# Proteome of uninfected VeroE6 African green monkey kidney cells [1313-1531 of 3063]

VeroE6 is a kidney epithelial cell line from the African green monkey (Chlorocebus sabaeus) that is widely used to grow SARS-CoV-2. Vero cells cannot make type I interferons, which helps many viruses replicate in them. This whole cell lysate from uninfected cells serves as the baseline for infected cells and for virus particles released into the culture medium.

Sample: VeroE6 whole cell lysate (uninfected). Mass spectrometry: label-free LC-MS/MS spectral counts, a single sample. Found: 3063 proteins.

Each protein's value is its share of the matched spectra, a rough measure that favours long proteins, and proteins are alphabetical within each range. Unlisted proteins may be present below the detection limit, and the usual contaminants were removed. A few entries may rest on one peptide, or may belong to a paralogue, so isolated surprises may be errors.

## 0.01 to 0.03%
{"Gene or accession": "XP_007958862.1", "Description": "PREDICTED 60S ribosomal protein L30"}
{"Gene or accession": "XP_007959047.1", "Description": "PREDICTED sorting nexin-5 isoform X1"}
{"Gene or accession": "XP_007959247.1", "Description": "PREDICTED programmed cell death protein 6 isoform X1"}
{"Gene or accession": "XP_007959366.1", "Description": "PREDICTED tRNA (cytosine(34)-C(5))-methyltransferase isoform X1"}
{"Gene or accession": "XP_007960275.1", "Description": "PREDICTED RNA-binding protein with multiple splicing isoform X1"}
{"Gene or accession": "XP_007960363.1", "Description": "PREDICTED proline synthase co-transcribed bacterial homolog protein"}
{"Gene or accession": "XP_007960750.1", "Description": "PREDICTED mitochondrial import inner membrane translocase subunit Tim23"}
{"Gene or accession": "XP_007960815.1", "Description": "PREDICTED NSFL1 cofactor p47 isoform X1"}
{"Gene or accession": "XP_007961250.1", "Description": "PREDICTED annexin A7 isoform X1"}
{"Gene or accession": "XP_007961650.1", "Description": "PREDICTED multiple inositol polyphosphate phosphatase 1 isoform X1"}
{"Gene or accession": "XP_007961886.1", "Description": "PREDICTED transmembrane 9 superfamily member 3"}
{"Gene or accession": "XP_007962018.1", "Description": "PREDICTED erlin-1 isoform X1"}
{"Gene or accession": "XP_007962199.1", "Description": "PREDICTED up-regulated during skeletal muscle growth protein 5"}
{"Gene or accession": "XP_007962511.1", "Description": "PREDICTED short\\branched chain specific acyl-CoA dehydrogenase, mitochondrial"}
{"Gene or accession": "XP_007962802.1", "Description": "PREDICTED protein IWS1 homolog isoform X2"}
{"Gene or accession": "XP_007963044.1", "Description": "PREDICTED UBX domain-containing protein 4"}
{"Gene or accession": "XP_007963550.1", "Description": "PREDICTED histone acetyltransferase type B catalytic subunit"}
{"Gene or accession": "XP_007963797.1", "Description": "PREDICTED WD repeat-containing protein 75"}
{"Gene or accession": "XP_007963832.1", "Description": "PREDICTED 3-hydroxyisobutyryl-CoA hydrolase, mitochondrial isoform X1"}
{"Gene or accession": "XP_007963993.1", "Description": "PREDICTED putative GTP cyclohydrolase 1 type 2 NIF3L1 isoform X1"}
{"Gene or accession": "XP_007964102.1", "Description": "PREDICTED cytochrome P450 20A1 isoform X1"}
{"Gene or accession": "XP_007964478.1", "Description": "PREDICTED mitochondrial chaperone BCS1"}
{"Gene or accession": "XP_007964559.1", "Description": "PREDICTED tubulin alpha-4A chain isoform X1"}
{"Gene or accession": "XP_007964634.1", "Description": "PREDICTED long-chain-fatty-acid--CoA ligase 3"}
{"Gene or accession": "XP_007964651.1", "Description": "PREDICTED cullin-3 isoform X1"}
{"Gene or accession": "XP_007964729.1", "Description": "PREDICTED E3 ubiquitin-protein ligase TRIP12 isoform X1"}
{"Gene or accession": "XP_007964951.1", "Description": "PREDICTED COP9 signalosome complex subunit 8 isoform X1"}
{"Gene or accession": "XP_007966745.1", "Description": "PREDICTED E3 ubiquitin-protein ligase BRE1A"}
{"Gene or accession": "XP_007967564.1", "Description": "PREDICTED pumilio domain-containing protein KIAA0020 homolog"}
{"Gene or accession": "XP_007968079.1", "Description": "PREDICTED transient receptor potential cation channel subfamily M member 2 isoform X1"}
{"Gene or accession": "XP_007968135.1", "Description": "PREDICTED U4\\U6 small nuclear ribonucleoprotein Prp4"}
{"Gene or accession": "XP_007968229.1", "Description": "PREDICTED thymosin beta-10"}
{"Gene or accession": "XP_007968514.1", "Description": "PREDICTED small nuclear ribonucleoprotein G isoform X4"}
{"Gene or accession": "XP_007969027.1", "Description": "PREDICTED sodium\\calcium exchanger 1 isoform X1"}
{"Gene or accession": "XP_007969511.1", "Description": "PREDICTED pre-mRNA branch site protein p14"}
{"Gene or accession": "XP_007969802.1", "Description": "PREDICTED endoplasmic reticulum-Golgi intermediate compartment protein 3, partial"}
{"Gene or accession": "XP_007970407.1", "Description": "PREDICTED protein kinase C iota type"}
{"Gene or accession": "XP_007970781.1", "Description": "PREDICTED bystin"}
{"Gene or accession": "XP_007971109.1", "Description": "PREDICTED inositol 1,4,5-trisphosphate receptor type 3"}
{"Gene or accession": "XP_007971209.1", "Description": "PREDICTED 1-acyl-sn-glycerol-3-phosphate acyltransferase alpha isoform X1"}
{"Gene or accession": "XP_007971436.1", "Description": "PREDICTED guanine nucleotide-binding protein-like 1"}
{"Gene or accession": "XP_007971984.1", "Description": "PREDICTED phenylalanine--tRNA ligase, mitochondrial isoform X1"}
{"Gene or accession": "XP_007973125.1", "Description": "PREDICTED phosphatidylinositol 4-kinase alpha"}
{"Gene or accession": "XP_007973375.1", "Description": "PREDICTED small nuclear ribonucleoprotein Sm D3"}
{"Gene or accession": "XP_007973422.1", "Description": "PREDICTED tuftelin-interacting protein 11"}
{"Gene or accession": "XP_007973865.1", "Description": "PREDICTED thiosulfate sulfurtransferase"}
{"Gene or accession": "XP_007973887.1", "Description": "PREDICTED ras-related C3 botulinum toxin substrate 2"}
{"Gene or accession": "XP_007974584.1", "Description": "PREDICTED succinate dehydrogenase cytochrome b560 subunit, mitochondrial isoform X1"}
{"Gene or accession": "XP_007975209.1", "Description": "PREDICTED 40S ribosomal protein S27"}
{"Gene or accession": "XP_007975580.1", "Description": "PREDICTED WD repeat-containing protein 3"}
{"Gene or accession": "XP_007975659.1", "Description": "PREDICTED GTPase NRas"}
{"Gene or accession": "XP_007975672.1", "Description": "PREDICTED pre-mRNA-splicing factor SPF27"}
{"Gene or accession": "XP_007976099.1", "Description": "PREDICTED glutamate--cysteine ligase regulatory subunit"}
{"Gene or accession": "XP_007976237.1", "Description": "PREDICTED kynurenine--oxoglutarate transaminase 3 isoform X1"}
{"Gene or accession": "XP_007976283.1", "Description": "PREDICTED N(G),N(G)-dimethylarginine dimethylaminohydrolase 1 isoform X1"}
{"Gene or accession": "XP_007976950.1", "Description": "PREDICTED thioredoxin domain-containing protein 12"}
{"Gene or accession": "XP_007977499.1", "Description": "PREDICTED peptidyl-prolyl cis-trans isomerase E isoform X1"}
{"Gene or accession": "XP_007977720.1", "Description": "PREDICTED barrier-to-autointegration factor"}
{"Gene or accession": "XP_007977845.1", "Description": "PREDICTED peflin isoform X1"}
{"Gene or accession": "XP_007977955.1", "Description": "PREDICTED tRNA selenocysteine 1-associated protein 1 isoform X2"}
{"Gene or accession": "XP_007978234.1", "Description": "PREDICTED serine\\arginine-rich splicing factor 10 isoform X1"}
{"Gene or accession": "XP_007978297.1", "Description": "PREDICTED peroxisomal 2,4-dienoyl-CoA reductase"}
{"Gene or accession": "XP_007978766.1", "Description": "PREDICTED serine\\threonine-protein kinase mTOR isoform X1"}
{"Gene or accession": "XP_007978768.1", "Description": "PREDICTED spermidine synthase"}
{"Gene or accession": "XP_007978965.1", "Description": "PREDICTED cytosolic acyl coenzyme A thioester hydrolase isoform X1"}
{"Gene or accession": "XP_007979246.1", "Description": "PREDICTED 45 kDa calcium-binding protein isoform X1"}
{"Gene or accession": "XP_007979315.1", "Description": "PREDICTED ubiquilin-4"}
{"Gene or accession": "XP_007979574.1", "Description": "PREDICTED tensin-3 isoform X9"}
{"Gene or accession": "XP_007979618.1", "Description": "PREDICTED probable ATP-dependent RNA helicase DDX56"}
{"Gene or accession": "XP_007979763.1", "Description": "PREDICTED mammalian ependymin-related protein 1"}
{"Gene or accession": "XP_007979857.1", "Description": "PREDICTED U6 snRNA-associated Sm-like protein LSm5"}
{"Gene or accession": "XP_007980275.1", "Description": "PREDICTED asparagine synthetase [glutamine-hydrolyzing] isoform X1"}
{"Gene or accession": "XP_007980584.1", "Description": "PREDICTED tyrosine-protein phosphatase non-receptor type 12 isoform X1"}
{"Gene or accession": "XP_007980614.1", "Description": "PREDICTED armadillo repeat-containing protein 10 isoform X1"}
{"Gene or accession": "XP_007980716.1", "Description": "PREDICTED cAMP-dependent protein kinase type II-beta regulatory subunit"}
{"Gene or accession": "XP_007980869.1", "Description": "PREDICTED LOW QUALITY PROTEIN hepatocyte growth factor receptor"}
{"Gene or accession": "XP_007981473.1", "Description": "PREDICTED zyxin isoform X1"}
{"Gene or accession": "XP_007981723.1", "Description": "PREDICTED GTP-binding protein Rheb isoform X1"}
{"Gene or accession": "XP_007981903.1", "Description": "PREDICTED zinc finger CCCH-type antiviral protein 1-like"}
{"Gene or accession": "XP_007982114.1", "Description": "PREDICTED probable leucine--tRNA ligase, mitochondrial isoform X1"}
{"Gene or accession": "XP_007982692.1", "Description": "PREDICTED 5'-nucleotidase domain-containing protein 2 isoform X1"}
{"Gene or accession": "XP_007982703.1", "Description": "PREDICTED guanine nucleotide-binding protein-like 3"}
{"Gene or accession": "XP_007982801.1", "Description": "PREDICTED LOW QUALITY PROTEIN putative oxidoreductase GLYR1"}
{"Gene or accession": "XP_007983434.1", "Description": "PREDICTED calcium-regulated heat stable protein 1 isoform X1"}
{"Gene or accession": "XP_007984244.1", "Description": "PREDICTED mitochondrial import receptor subunit TOM70"}
{"Gene or accession": "XP_007984652.1", "Description": "PREDICTED cofilin-2 isoform X1"}
{"Gene or accession": "XP_007984815.1", "Description": "PREDICTED ADP-ribosylation factor 6"}
{"Gene or accession": "XP_007984831.1", "Description": "PREDICTED L-2-hydroxyglutarate dehydrogenase, mitochondrial isoform X1"}
{"Gene or accession": "XP_007985157.1", "Description": "PREDICTED heat shock-related 70 kDa protein 2"}
{"Gene or accession": "XP_007985597.1", "Description": "PREDICTED activator of 90 kDa heat shock protein ATPase homolog 1"}
{"Gene or accession": "XP_007985976.1", "Description": "PREDICTED methyltransferase-like protein 9 isoform X1"}
{"Gene or accession": "XP_007986536.1", "Description": "PREDICTED apoptosis-stimulating of p53 protein 2 isoform X1"}
{"Gene or accession": "XP_007986590.1", "Description": "PREDICTED rab3 GTPase-activating protein non-catalytic subunit isoform X1"}
{"Gene or accession": "XP_007987391.1", "Description": "PREDICTED protein Niban"}
{"Gene or accession": "XP_007987513.1", "Description": "PREDICTED torsin-1A-interacting protein 1 isoform X1"}
{"Gene or accession": "XP_007987884.1", "Description": "PREDICTED 4-trimethylaminobutyraldehyde dehydrogenase"}
{"Gene or accession": "XP_007987907.1", "Description": "PREDICTED 39S ribosomal protein L49, mitochondrial"}
{"Gene or accession": "XP_007987937.1", "Description": "PREDICTED nuclear pore complex protein Nup133"}
{"Gene or accession": "XP_007988171.1", "Description": "PREDICTED CD2 antigen cytoplasmic tail-binding protein 2"}
{"Gene or accession": "XP_007988961.1", "Description": "PREDICTED dolichyl-diphosphooligosaccharide--protein glycosyltransferase subunit DAD1"}
{"Gene or accession": "XP_007989223.1", "Description": "PREDICTED ribose-phosphate pyrophosphokinase 2 isoform X1"}
{"Gene or accession": "XP_007989448.1", "Description": "PREDICTED ribosomal protein S6 kinase alpha-3 isoform X1"}
{"Gene or accession": "XP_007989488.1", "Description": "PREDICTED acyl-coenzyme A thioesterase 9, mitochondrial isoform X1"}
{"Gene or accession": "XP_007989780.1", "Description": "PREDICTED 3-beta-hydroxysteroid-Delta(8),Delta(7)-isomerase"}
{"Gene or accession": "XP_007989808.1", "Description": "PREDICTED histone deacetylase 6 isoform X1"}
{"Gene or accession": "XP_007989973.1", "Description": "PREDICTED E3 ubiquitin-protein ligase HUWE1 isoform X1"}
{"Gene or accession": "XP_007990075.1", "Description": "PREDICTED ADP-ribosylation factor-like protein 2 isoform X2"}
{"Gene or accession": "XP_007990309.1", "Description": "PREDICTED protein PBDC1"}
{"Gene or accession": "XP_007990697.1", "Description": "PREDICTED ribose-phosphate pyrophosphokinase 1"}
{"Gene or accession": "XP_007991179.1", "Description": "PREDICTED vacuolar ATPase assembly integral membrane protein VMA21 isoform X2"}
{"Gene or accession": "XP_007991405.1", "Description": "PREDICTED prefoldin subunit 3"}
{"Gene or accession": "XP_007991649.1", "Description": "PREDICTED epidermal growth factor receptor kinase substrate 8-like protein 2 isoform X2"}
{"Gene or accession": "XP_007992251.1", "Description": "PREDICTED 1-phosphatidylinositol 4,5-bisphosphate phosphodiesterase beta-3"}
{"Gene or accession": "XP_007992564.1", "Description": "PREDICTED acyl-CoA synthetase family member 3, mitochondrial isoform X1"}
{"Gene or accession": "XP_007992652.1", "Description": "PREDICTED mitochondrial glutamate carrier 1"}
{"Gene or accession": "XP_007993342.1", "Description": "PREDICTED nuclear RNA export factor 1"}
{"Gene or accession": "XP_007993452.1", "Description": "PREDICTED histone-arginine methyltransferase CARM1, partial"}
{"Gene or accession": "XP_007993454.1", "Description": "PREDICTED transcription activator BRG1 isoform X1"}
{"Gene or accession": "XP_007993674.1", "Description": "PREDICTED methylthioribose-1-phosphate isomerase isoform X1"}
{"Gene or accession": "XP_007993820.1", "Description": "PREDICTED tropomyosin alpha-4 chain isoform X2"}
{"Gene or accession": "XP_007993828.1", "Description": "PREDICTED AP-1 complex subunit mu-1 isoform X1"}
{"Gene or accession": "XP_007993980.1", "Description": "PREDICTED U6 snRNA-associated Sm-like protein LSm4"}
{"Gene or accession": "XP_007993998.1", "Description": "PREDICTED peptidyl-prolyl cis-trans isomerase FKBP8 isoform X1"}
{"Gene or accession": "XP_007994027.1", "Description": "PREDICTED regulator of nonsense transcripts 1 isoform X1"}
{"Gene or accession": "XP_007994028.1", "Description": "PREDICTED regulator of nonsense transcripts 1 isoform X2"}
{"Gene or accession": "XP_007994046.1", "Description": "PREDICTED SURP and G-patch domain-containing protein 2 isoform X1"}
{"Gene or accession": "XP_007994309.1", "Description": "PREDICTED cytochrome b-c1 complex subunit Rieske, mitochondrial"}
{"Gene or accession": "XP_007995033.1", "Description": "PREDICTED flavin reductase (NADPH) isoform X1"}
{"Gene or accession": "XP_007995074.1", "Description": "PREDICTED membrane-spanning 4-domains subfamily A member 5"}
{"Gene or accession": "XP_007995756.1", "Description": "PREDICTED 60S ribosomal protein L13a isoform X1"}
{"Gene or accession": "XP_007996695.1", "Description": "PREDICTED echinoderm microtubule-associated protein-like 2"}
{"Gene or accession": "XP_007996719.1", "Description": "PREDICTED myosin-14"}
{"Gene or accession": "XP_007996763.1", "Description": "PREDICTED transmembrane protease serine 11A"}
{"Gene or accession": "XP_007997014.1", "Description": "PREDICTED G-rich sequence factor 1 isoform X1"}
{"Gene or accession": "XP_007997018.1", "Description": "PREDICTED MOB kinase activator 1B isoform X1"}
{"Gene or accession": "XP_007997134.1", "Description": "PREDICTED nucleoporin p54 isoform X1"}
{"Gene or accession": "XP_007997650.1", "Description": "PREDICTED aminoacyl tRNA synthase complex-interacting multifunctional protein 1 isoform X1"}
{"Gene or accession": "XP_007997662.1", "Description": "PREDICTED bifunctional 3'-phosphoadenosine 5'-phosphosulfate synthase 1 isoform X1"}
{"Gene or accession": "XP_007997808.1", "Description": "PREDICTED calcium\\calmodulin-dependent protein kinase type II subunit delta isoform X1"}
{"Gene or accession": "XP_007998164.1", "Description": "PREDICTED lipopolysaccharide-responsive and beige-like anchor protein isoform X1"}
{"Gene or accession": "XP_007998811.1", "Description": "PREDICTED RB1-inducible coiled-coil protein 1 isoform X1"}
{"Gene or accession": "XP_007998966.1", "Description": "PREDICTED ribosome biogenesis regulatory protein homolog"}
{"Gene or accession": "XP_007998990.1", "Description": "PREDICTED brefeldin A-inhibited guanine nucleotide-exchange protein 1 isoform X1"}
{"Gene or accession": "XP_007999037.1", "Description": "PREDICTED beta-lactamase-like protein 2"}
{"Gene or accession": "XP_007999166.1", "Description": "PREDICTED LOW QUALITY PROTEIN inositol monophosphatase 1"}
{"Gene or accession": "XP_007999380.1", "Description": "PREDICTED cytochrome c oxidase subunit 6C"}
{"Gene or accession": "XP_007999546.1", "Description": "PREDICTED ER membrane protein complex subunit 2"}
{"Gene or accession": "XP_007999550.1", "Description": "PREDICTED nudC domain-containing protein 1"}
{"Gene or accession": "XP_008000245.1", "Description": "PREDICTED ATPase family AAA domain-containing protein 2"}
{"Gene or accession": "XP_008000296.1", "Description": "PREDICTED isopentenyl-diphosphate Delta-isomerase 1 isoform X1"}
{"Gene or accession": "XP_008001300.1", "Description": "PREDICTED 5'-AMP-activated protein kinase subunit gamma-1 isoform X1"}
{"Gene or accession": "XP_008001545.1", "Description": "PREDICTED keratin, type II cytoskeletal 8 isoform X1"}
{"Gene or accession": "XP_008001600.1", "Description": "PREDICTED UPF0160 protein MYG1, mitochondrial"}
{"Gene or accession": "XP_008001772.1", "Description": "PREDICTED ras-related protein Rab-5B"}
{"Gene or accession": "XP_008001777.1", "Description": "PREDICTED diacylglycerol kinase alpha isoform X1"}
{"Gene or accession": "XP_008002088.1", "Description": "PREDICTED exportin-T isoform X1"}
{"Gene or accession": "XP_008002316.1", "Description": "PREDICTED acyl-CoA synthetase short-chain family member 3, mitochondrial"}
{"Gene or accession": "XP_008002959.1", "Description": "PREDICTED N-alpha-acetyltransferase 25, NatB auxiliary subunit isoform X1"}
{"Gene or accession": "XP_008003135.1", "Description": "PREDICTED dynein light chain 1, cytoplasmic"}
{"Gene or accession": "XP_008003328.1", "Description": "PREDICTED V-type proton ATPase 116 kDa subunit a isoform 2"}
{"Gene or accession": "XP_008004316.1", "Description": "PREDICTED adenylate kinase isoenzyme 1 isoform X1"}
{"Gene or accession": "XP_008004867.1", "Description": "PREDICTED protein-L-isoaspartate(D-aspartate) O-methyltransferase isoform X1"}
{"Gene or accession": "XP_008005643.1", "Description": "PREDICTED reticulon-4-interacting protein 1, mitochondrial"}
{"Gene or accession": "XP_008005646.1", "Description": "PREDICTED absent in melanoma 1 protein isoform X1"}
{"Gene or accession": "XP_008005770.1", "Description": "PREDICTED UPF0364 protein C6orf211 homolog"}
{"Gene or accession": "XP_008006024.1", "Description": "PREDICTED afadin isoform X1"}
{"Gene or accession": "XP_008006122.1", "Description": "PREDICTED 28S ribosomal protein S5, mitochondrial"}
{"Gene or accession": "XP_008006389.1", "Description": "PREDICTED 60S ribosomal protein L31"}
{"Gene or accession": "XP_008006589.1", "Description": "PREDICTED DNA-directed RNA polymerase I subunit RPA2 isoform X1"}
{"Gene or accession": "XP_008006809.1", "Description": "PREDICTED translocon-associated protein subunit gamma"}
{"Gene or accession": "XP_008007235.1", "Description": "PREDICTED propionyl-CoA carboxylase beta chain, mitochondrial"}
{"Gene or accession": "XP_008007273.1", "Description": "PREDICTED signal recognition particle receptor subunit beta"}
{"Gene or accession": "XP_008007318.1", "Description": "PREDICTED U8 snoRNA-decapping enzyme"}
{"Gene or accession": "XP_008007581.1", "Description": "PREDICTED LOW QUALITY PROTEIN cartilage-associated protein"}
{"Gene or accession": "XP_008007870.1", "Description": "PREDICTED transferrin receptor protein 1 isoform X2"}
{"Gene or accession": "XP_008007980.1", "Description": "PREDICTED putative uncharacterized protein FLJ22184"}
{"Gene or accession": "XP_008008358.1", "Description": "PREDICTED mannose-P-dolichol utilization defect 1 protein isoform X1"}
{"Gene or accession": "XP_008008818.1", "Description": "PREDICTED fatty aldehyde dehydrogenase isoform X1"}
{"Gene or accession": "XP_008008903.1", "Description": "PREDICTED COP9 signalosome complex subunit 3"}
{"Gene or accession": "XP_008008994.1", "Description": "PREDICTED fructose-bisphosphate aldolase C isoform X1"}
{"Gene or accession": "XP_008008998.1", "Description": "PREDICTED transcription elongation factor SPT6"}
{"Gene or accession": "XP_008009268.1", "Description": "PREDICTED TATA-binding protein-associated factor 2N isoform X1"}
{"Gene or accession": "XP_008009629.1", "Description": "PREDICTED U3 small nucleolar RNA-associated protein 18 homolog"}
{"Gene or accession": "XP_008009910.1", "Description": "PREDICTED tripartite motif-containing protein 47"}
{"Gene or accession": "XP_008009961.1", "Description": "PREDICTED growth factor receptor-bound protein 2"}
{"Gene or accession": "XP_008010322.1", "Description": "PREDICTED pre-rRNA processing protein FTSJ3"}
{"Gene or accession": "XP_008010810.1", "Description": "PREDICTED tubulin gamma-1 chain"}
{"Gene or accession": "XP_008010816.1", "Description": "PREDICTED bifunctional coenzyme A synthase isoform X1"}
{"Gene or accession": "XP_008010821.1", "Description": "PREDICTED alpha-N-acetylglucosaminidase"}
{"Gene or accession": "XP_008011027.1", "Description": "PREDICTED growth factor receptor-bound protein 7 isoform X1"}
{"Gene or accession": "XP_008011073.1", "Description": "PREDICTED 60S ribosomal protein L19"}
{"Gene or accession": "XP_008011449.1", "Description": "PREDICTED hepatocyte growth factor-regulated tyrosine kinase substrate"}
{"Gene or accession": "XP_008011510.1", "Description": "PREDICTED COP9 signalosome complex subunit 1 isoform X1"}
{"Gene or accession": "XP_008011618.1", "Description": "PREDICTED 7-dehydrocholesterol reductase isoform X1"}
{"Gene or accession": "XP_008011839.1", "Description": "PREDICTED dystonin isoform X1"}
{"Gene or accession": "XP_008012504.1", "Description": "PREDICTED isochorismatase domain-containing protein 1"}
{"Gene or accession": "XP_008012543.1", "Description": "PREDICTED prolyl 4-hydroxylase subunit alpha-2 isoform X1"}
{"Gene or accession": "XP_008012567.1", "Description": "PREDICTED kinesin-like protein KIF3A isoform X1"}
{"Gene or accession": "XP_008013496.1", "Description": "PREDICTED endoplasmic reticulum-Golgi intermediate compartment protein 1 isoform X1"}
{"Gene or accession": "XP_008013561.1", "Description": "PREDICTED nucleolar protein 16"}
{"Gene or accession": "XP_008013635.1", "Description": "PREDICTED PDZ and LIM domain protein 7 isoform X1"}
{"Gene or accession": "XP_008013849.1", "Description": "PREDICTED LDLR chaperone MESD"}
{"Gene or accession": "XP_008014703.1", "Description": "PREDICTED E3 ubiquitin-protein ligase NEDD4 isoform X3"}
{"Gene or accession": "XP_008015039.1", "Description": "PREDICTED tumor suppressor p53-binding protein 1 isoform X1"}
{"Gene or accession": "XP_008015119.1", "Description": "PREDICTED EH domain-containing protein 4"}
{"Gene or accession": "XP_008015135.1", "Description": "PREDICTED calcineurin B homologous protein 1"}
{"Gene or accession": "XP_008015624.1", "Description": "PREDICTED OCIA domain-containing protein 1 isoform X1"}
{"Gene or accession": "XP_008015668.1", "Description": "PREDICTED probable phospholipid-transporting ATPase VD isoform X1"}
{"Gene or accession": "XP_008016208.1", "Description": "PREDICTED LOW QUALITY PROTEIN peroxisomal acyl-coenzyme A oxidase 3"}
{"Gene or accession": "XP_008016510.1", "Description": "PREDICTED replication factor C subunit 2 isoform X1"}
{"Gene or accession": "XP_008017188.1", "Description": "PREDICTED ATP-dependent RNA helicase DDX3Y"}
{"Gene or accession": "XP_008017398.1", "Description": "PREDICTED 28S ribosomal protein S26, mitochondrial"}
{"Gene or accession": "XP_008017706.1", "Description": "PREDICTED plastin-3"}
{"Gene or accession": "XP_008018318.1", "Description": "PREDICTED protein phosphatase methylesterase 1"}
{"Gene or accession": "XP_008018442.1", "Description": "PREDICTED methylosome subunit pICln"}
{"Gene or accession": "XP_008018633.1", "Description": "PREDICTED GDP-fucose protein O-fucosyltransferase 1 isoform X1"}
{"Gene or accession": "XP_008018910.1", "Description": "PREDICTED microtubule-associated protein RP\\EB family member 1 isoform X1"}
{"Gene or accession": "XP_008019452.1", "Description": "PREDICTED eukaryotic translation initiation factor 2 subunit 2 isoform X1"}
{"Gene or accession": "XP_008019855.1", "Description": "PREDICTED lambda-crystallin homolog isoform X1"}